Title: Vacuolar proton pump subunit B (VATB), Aedes aegypti [Q9XYC8]

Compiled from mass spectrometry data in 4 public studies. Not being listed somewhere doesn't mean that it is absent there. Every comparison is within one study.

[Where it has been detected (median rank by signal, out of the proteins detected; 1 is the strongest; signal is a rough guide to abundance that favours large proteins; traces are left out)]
larva — rank 26 of 860 (1 study)
midgut — rank 52 of 2900 (1 study)
testis (Aedes aegypti with Wolbachia pipientis) — rank 230 of 2400 (1 study)
embryo (Aedes aegypti with Wolbachia pipientis) — rank 180 of 1000 (1 study)
Aag-2 cells — rank 360 of 1400 (1 study)
Aag-2 cells (Aedes aegypti with Chikungunya virus) — rank 380 of 1300 (1 study)